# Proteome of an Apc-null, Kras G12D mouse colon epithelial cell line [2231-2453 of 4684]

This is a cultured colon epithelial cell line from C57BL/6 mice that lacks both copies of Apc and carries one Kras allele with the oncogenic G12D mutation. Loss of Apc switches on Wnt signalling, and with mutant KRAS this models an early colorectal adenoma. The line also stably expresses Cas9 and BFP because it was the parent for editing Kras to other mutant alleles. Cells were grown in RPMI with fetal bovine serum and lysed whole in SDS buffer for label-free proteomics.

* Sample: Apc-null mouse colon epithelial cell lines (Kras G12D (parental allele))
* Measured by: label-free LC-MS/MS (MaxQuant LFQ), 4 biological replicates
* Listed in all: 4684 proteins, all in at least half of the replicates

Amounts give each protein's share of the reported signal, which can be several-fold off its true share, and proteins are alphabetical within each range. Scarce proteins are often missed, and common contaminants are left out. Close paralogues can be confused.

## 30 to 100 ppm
* Abcb10 – ATP-binding cassette sub-family B member 10, mitochondrial [Q9JI39]
* Actr10 – Actin-related protein 10 [Q9QZB7]
* Afg3l1 – Mitochondrial inner membrane m-AAA protease component AFG3L1 [Q920A7]
* Akap9 – A-kinase anchor protein 9 [Q70FJ1]
* Akt1 – RAC-alpha serine/threonine-protein kinase [P31750]
* Ap1s1 – AP-1 complex subunit sigma-1A [P61967]
* Arhgap5 – Rho GTPase-activating protein 5 [P97393]
* Armc6 – Armadillo repeat-containing protein 6 [Q8BNU0]
* Ash2l – Set1/Ash2 histone methyltransferase complex subunit ASH2 [Q91X20]
* Atp1b1 – Sodium/potassium-transporting ATPase subunit beta-1 [P14094]
* Atp5f1e – ATP synthase F(1) complex subunit epsilon, mitochondrial [P56382]
* Atp6v1f – V-type proton ATPase subunit F [Q9D1K2]
* B2m – Beta-2-microglobulin [P01887]
* Bax – Apoptosis regulator BAX [Q07813]
* Bcl10 – B-cell lymphoma/leukemia 10 [Q9Z0H7]
* Bcl2l13 – Bcl-2-like protein 13 [P59017]
* Bud23 – 18S rRNA (guanine-N(7))-methyltransferase [Q9CY21]
* Camk2d – Calcium/calmodulin-dependent protein kinase type II subunit delta [Q6PHZ2]
* Cbfb – Core-binding factor subunit beta [Q08024]
* Ccdc12 – Coiled-coil domain-containing protein 12 [Q8R344]
* Ccdc6 – Coiled-coil domain-containing protein 6 [D3YZP9]
* Cd81 – CD81 antigen [P35762]
* Cdc42bpb – Serine/threonine-protein kinase MRCK beta [Q7TT50]
* Cdk11b – Cyclin-dependent kinase 11B [P24788]
* Cdk2 – Cyclin-dependent kinase 2 [P97377]
* Cdk5 – Cyclin-dependent kinase 5 [P49615]
* Cdk9 – Cyclin-dependent kinase 9 [Q99J95]
* Celf2 – CUGBP Elav-like family member 2 [Q9Z0H4]
* Cep170b – Centrosomal protein of 170 kDa protein B [Q80U49]
* Ckap2l – Cytoskeleton-associated protein 2-like [Q7TS74]
* Clasp1 – CLIP-associating protein 1 [Q80TV8]
* Cmss1 – Protein CMSS1 [Q9CZT6]
* Commd2 – COMM domain-containing protein 2 [Q8BXC6]
* Cpt2 – Carnitine O-palmitoyltransferase 2, mitochondrial [P52825]
* Crot – Peroxisomal carnitine O-octanoyltransferase [Q9DC50]
* Ctc1 – CST complex subunit CTC1 [Q5SUQ9]
* Degs1 – Sphingolipid delta(4)-desaturase DES1 [O09005]
* Dera – Deoxyribose-phosphate aldolase [Q91YP3]
* Dnajb6 – DnaJ homolog subfamily B member 6 [O54946]
* Eci2 – Enoyl-CoA delta isomerase 2 [Q9WUR2]
* Eml4 – Echinoderm microtubule-associated protein-like 4 [Q3UMY5]
* Epm2aip1 – EPM2A-interacting protein 1 [Q8VEH5]
* Epn2 – Epsin-2 [Q8CHU3]
* Erap1 – Endoplasmic reticulum aminopeptidase 1 [Q9EQH2]
* Etfdh – Electron transfer flavoprotein-ubiquinone oxidoreductase, mitochondrial [Q921G7]
* Exoc2 – Exocyst complex component 2 [Q9D4H1]
* Exosc4 – Exosome complex component RRP41 [Q921I9]
* Exosc7 – Exosome complex exonuclease RRP42 [Q9D0M0]
* F3 – Tissue factor [P20352]
* Fam91a1 – Protein FAM91A1 [Q3UVG3]
* Fblim1 – Filamin-binding LIM protein 1 [Q71FD7]
* Fhl2 – Four and a half LIM domains protein 2 [O70433]
* Fxn – Frataxin, mitochondrial [O35943]
* Fxr2 – RNA-binding protein FXR2 [Q9WVR4]
* Gcdh – Glutaryl-CoA dehydrogenase, mitochondrial [Q60759]
* Gid8 – Glucose-induced degradation protein 8 homolog [Q9D7M1]
* Glmn – Glomulin [Q8BZM1]
* Gltp – Glycolipid transfer protein [Q9JL62]
* Gmppb – Mannose-1-phosphate guanylyltransferase catalytic subunit beta [Q8BTZ7]
* Gnl1 – Guanine nucleotide-binding protein-like 1 [P36916]
* Golga2 – Golgin subfamily A member 2 [Q921M4]
* Gpx1 – Glutathione peroxidase 1 [P11352]
* Grk2 – Beta-adrenergic receptor kinase 1 [Q99MK8]
* Gsk3a – Glycogen synthase kinase-3 alpha [Q2NL51]
* Gss – Glutathione synthetase [P51855]
* H2ax – Histone H2AX [P27661]
* Hccs – Holocytochrome c-type synthase [P53702]
* Heatr5b – HEAT repeat-containing protein 5B [Q8C547]
* Hsdl1 – Inactive hydroxysteroid dehydrogenase-like protein 1 [Q8BTX9]
* Htra2 – Serine protease HTRA2, mitochondrial [Q9JIY5]
* Ik – Protein Red [Q9Z1M8]
* Incenp – Inner centromere protein [Q9WU62]
* Ipo8 – Importin-8 [Q7TMY7]
* Itga5 – Integrin alpha-5 [P11688]
* Itgb6 – Integrin beta-6 [Q9Z0T9]
* Kif20a – Kinesin-like protein KIF20A [P97329]
* Lamtor3 – Ragulator complex protein LAMTOR3 [O88653]
* Ldlrap1 – Low density lipoprotein receptor adapter protein 1 [Q8C142]
* Lgmn – Legumain [O89017]
* Lsg1 – Large subunit GTPase 1 homolog [Q3UM18]
* Lsm4 – U6 snRNA-associated Sm-like protein LSm4 [Q9QXA5]
* Lss – Lanosterol synthase [Q8BLN5]
* Ly6c1/Ly6c2 – Lymphocyte antigen 6C1 [P0CW02]
* Map6 – Microtubule-associated protein 6 [Q7TSJ2]
* Marf1 – Meiosis regulator and mRNA stability factor 1 [Q8BJ34]
* Mcl1 – Induced myeloid leukemia cell differentiation protein Mcl-1 homolog [P97287]
* Melk – Maternal embryonic leucine zipper kinase [Q61846]
* Mia3 – Transport and Golgi organization protein 1 homolog [Q8BI84]
* Mkln1 – Muskelin [O89050]
* Mmut – Methylmalonyl-CoA mutase, mitochondrial [P16332]
* Mnat1 – CDK-activating kinase assembly factor MAT1 [P51949]
* Morc3 – MORC family CW-type zinc finger protein 3 [F7BJB9]
* Mre11 – Double-strand break repair protein MRE11 [Q61216]
* Mrps22 – Small ribosomal subunit protein mS22 [Q9CXW2]
* Mrps27 – Small ribosomal subunit protein mS27 [Q8BK72]
* Mrps31 – Small ribosomal subunit protein mS31 [Q61733]
* Myo1d – Unconventional myosin-Id [Q5SYD0]
* Naa20 – N-alpha-acetyltransferase 20 [P61600]
* Nacc1 – Nucleus accumbens-associated protein 1 [Q7TSZ8]
* Naf1 – H/ACA ribonucleoprotein complex non-core subunit NAF1 [Q3UMQ8]
* Ncapd3 – Condensin-2 complex subunit D3 [Q6ZQK0]
* Nceh1 – Neutral cholesterol ester hydrolase 1 [Q8BLF1]
* Ncoa5 – Nuclear receptor coactivator 5 [Q91W39]
* Ndufs6 – NADH dehydrogenase [ubiquinone] iron-sulfur protein 6, mitochondrial [P52503]
* Nedd1 – Protein NEDD1 [P33215]
* Nelfb – Negative elongation factor B [Q8C4Y3]
* Nemf – Ribosome quality control complex subunit NEMF [Q8CCP0]
* Nle1 – Notchless protein homolog 1 [Q8VEJ4]
* Noc2l – Nucleolar complex protein 2 homolog [Q9WV70]
* Noc4l – Nucleolar complex protein 4 homolog [Q8BHY2]
* Nol11 – Nucleolar protein 11 [Q8BJW5]
* Nsa2 – Ribosome biogenesis protein NSA2 homolog [Q9CR47]
* Nudt2 – Bis(5'-nucleosyl)-tetraphosphatase [asymmetrical] [P56380]
* Nudt9 – ADP-ribose pyrophosphatase, mitochondrial [Q8BVU5]
* Nxn – Nucleoredoxin [P97346]
* Ogfod1 – Prolyl 3-hydroxylase OGFOD1 [Q3U0K8]
* Pawr – PRKC apoptosis WT1 regulator protein [Q925B0]
* Pdk3 – [Pyruvate dehydrogenase (acetyl-transferring)] kinase isozyme 3, mitochondrial [Q922H2]
* Pelp1 – Proline-, glutamic acid- and leucine-rich protein 1 [Q9DBD5]
* Phax – Phosphorylated adapter RNA export protein [Q9JJT9]
* Pik3c2a – Phosphatidylinositol 4-phosphate 3-kinase C2 domain-containing subunit alpha [Q61194]
* Podxl – Podocalyxin [Q9R0M4]
* Polr2e – DNA-directed RNA polymerases I, II, and III subunit RPABC1 [Q80UW8]
* Ppp1cc – Serine/threonine-protein phosphatase PP1-gamma catalytic subunit [P63087]
* Ppp3r1 – Calcineurin subunit B type 1 [Q63810]
* Ppp6r1 – Serine/threonine-protein phosphatase 6 regulatory subunit 1 [Q7TSI3]
* Pqbp1 – Polyglutamine-binding protein 1 [Q91VJ5]
* Prc1 – Protein regulator of cytokinesis 1 [Q99K43]
* Prim2 – DNA primase large subunit [P33610]
* Prkab1 – 5'-AMP-activated protein kinase subunit beta-1 [Q9R078]
* Prkar2a – cAMP-dependent protein kinase type II-alpha regulatory subunit [P12367]
* Prkar2b – cAMP-dependent protein kinase type II-beta regulatory subunit [P31324]
* Prmt7 – Protein arginine N-methyltransferase 7 [Q922X9]
* Psme2 – Proteasome activator complex subunit 2 [P97372]
* Pum2 – Pumilio homolog 2 [Q80U58]
* Pxdn – Peroxidasin homolog [Q3UQ28]
* Pym1 – Partner of Y14 and mago [Q8CHP5]
* Rabgap1 – Rab GTPase-activating protein 1 [A2AWA9]
* Ranbp9 – Ran-binding protein 9 [P69566]
* Rbm27 – RNA-binding protein 27 [Q5SFM8]
* RO60 – RNA-binding protein Ro60 [O08848]
* Rps6ka4 – Ribosomal protein S6 kinase alpha-4 [Q9Z2B9]
* Rtkn – Rhotekin [Q8C6B2]
* Rwdd4 – RWD domain-containing protein 4 [Q9CPR1]
* S100a14 – Protein S100-A14 [Q9D2Q8]
* Scaf8 – SR-related and CTD-associated factor 8 [Q6DID3]
* Scyl2 – SCY1-like protein 2 [Q8CFE4]
* Serpinb2 – Plasminogen activator inhibitor 2, macrophage [P12388]
* Serpine1 – Plasminogen activator inhibitor 1 [P22777]
* Sf3b6 – Splicing factor 3B subunit 6 [P59708]
* Shroom2 – Protein Shroom2 [A2ALU4]
* Spcs3 – Signal peptidase complex subunit 3 [Q6ZWQ7]
* Sqor – Sulfide:quinone oxidoreductase, mitochondrial [Q9R112]
* Srp14 – Signal recognition particle 14 kDa protein [P16254]
* Stambpl1 – AMSH-like protease [Q76N33]
* Steap2 – Metalloreductase STEAP2 [Q8BWB6]
* Stk38 – Serine/threonine-protein kinase 38 [Q91VJ4]
* Stom – Stomatin [P54116]
* Stxbp1 – Syntaxin-binding protein 1 [O08599]
* Svil – Supervillin [Q8K4L3]
* Tfdp1 – Transcription factor Dp-1 [Q08639]
* Tinagl1 – Tubulointerstitial nephritis antigen-like [Q99JR5]
* Tkfc – Triokinase/FMN cyclase [Q8VC30]
* Tmed2 – Transmembrane emp24 domain-containing protein 2 [Q9R0Q3]
* Tom1l2 – TOM1-like protein 2 [Q5SRX1]
* Tor1aip2 – Torsin-1A-interacting protein 2, isoform IFRG15 [Q9ER81]
* Trappc3 – Trafficking protein particle complex subunit 3 [O55013]
* Trir – Telomerase RNA component interacting RNase [Q9D735]
* Tsc22d1 – TSC22 domain family protein 1 [P62500]
* Tsnax – Translin-associated protein X [Q9QZE7]
* Txndc12 – Thioredoxin domain-containing protein 12 [Q9CQU0]
* Ubap1 – Ubiquitin-associated protein 1 [Q8BH48]
* Ube2v1 – Ubiquitin-conjugating enzyme E2 variant 1 [Q9CZY3]
* Ube2z – Ubiquitin-conjugating enzyme E2 Z [Q3UE37]
* Ubl7 – Ubiquitin-like protein 7 [Q91W67]
* Ubr2 – E3 ubiquitin-protein ligase UBR2 [Q6WKZ8]
* Usp19 – Ubiquitin carboxyl-terminal hydrolase 19 [Q3UJD6]
* Vcpip1 – Deubiquitinating protein VCPIP1 [Q8CDG3]
* Vma22 – Vacuolar ATPase assembly protein VMA22 [Q8VE99]
* Yes1 – Tyrosine-protein kinase Yes [Q04736]
* Zc3hav1 – Zinc finger CCCH-type antiviral protein 1 [Q3UPF5]
* Znf593 – Zinc finger protein 593 [Q9DB42]
* Zranb2 – Zinc finger Ran-binding domain-containing protein 2 [Q9R020]
* Zwilch – Protein zwilch homolog [Q8R060]
* Zwint – Outer kinetochore KNL1 complex subunit ZWINT [Q9CQU5]

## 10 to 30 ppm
* Aarsd1 – Alanyl-tRNA editing protein Aarsd1 [Q3THG9]
* Adnp – Activity-dependent neuroprotector homeobox protein [Q9Z103]
* Anapc2 – Anaphase-promoting complex subunit 2 [Q8BZQ7]
* Ap4e1 – AP-4 complex subunit epsilon-1 [Q80V94]
* Apobec3 – DNA dC->dU-editing enzyme APOBEC-3 [Q99J72]
* Arfgef1 – Brefeldin A-inhibited guanine nucleotide-exchange protein 1 [G3X9K3]
* Armc1 – Armadillo repeat-containing protein 1 [Q9D7A8]
* Clasp2 – CLIP-associating protein 2 [Q8BRT1]
* Dcun1d1 – DCN1-like protein 1 [Q9QZ73]
* Ddx50 – ATP-dependent RNA helicase DDX50 [Q99MJ9]
* Dido1 – Death-inducer obliterator 1 [Q8C9B9]
* Fntb – Protein farnesyltransferase subunit beta [Q8K2I1]
* Htatip2 – Protein HTATIP2 [Q9Z2G9]
* Ikbkg – NF-kappa-B essential modulator [O88522]
* Lemd3 – Inner nuclear membrane protein Man1 [Q9WU40]
* Lsr – Lipolysis-stimulated lipoprotein receptor [Q99KG5]
* Luc7l – Putative RNA-binding protein Luc7-like 1 [Q9CYI4]
* Mettl16 – RNA N(6)-adenosine-methyltransferase METTL16 [Q9CQG2]
* Mrps30 – Large ribosomal subunit protein mL65 [Q9D0G0]
* Osbpl9 – Oxysterol-binding protein-related protein 9 [A2A8Z1]
* Parn – Poly(A)-specific ribonuclease PARN [Q8VDG3]
* Pgs1 – CDP-diacylglycerol--glycerol-3-phosphate 3-phosphatidyltransferase, mitochondrial [Q8BHF7]
* Ppih – Peptidyl-prolyl cis-trans isomerase H [Q9D868]
* Ralb – Ras-related protein Ral-B [Q9JIW9]
* Seh1l – Nucleoporin SEH1 [Q8R2U0]
* Selenoi – Ethanolaminephosphotransferase 1 [Q80TA1]
* Srsf6 – Serine/arginine-rich splicing factor 6 [Q3TWW8]
* Syne2 – Nesprin-2 [Q6ZWQ0]
* Tapbp – Tapasin [Q9R233]
* Thoc6 – THO complex subunit 6 homolog [Q5U4D9]
* Timm23 – Mitochondrial import inner membrane translocase subunit Tim23 [Q9WTQ8]
* Tm9sf2 – Transmembrane 9 superfamily member 2 [P58021]
* Tm9sf4 – Transmembrane 9 superfamily member 4 [Q8BH24]
* Tmem109 – Voltage-gated monoatomic cation channel TMEM109 [Q3UBX0]
* Toe1 – Target of EGR1 protein 1 [Q9D2E2]
* Uevld – Ubiquitin-conjugating enzyme E2 variant 3 [Q3U1V6]
* Ufl1 – E3 UFM1-protein ligase 1 [Q8CCJ3]
* Urb1 – Nucleolar pre-ribosomal-associated protein 1 [Q571H0]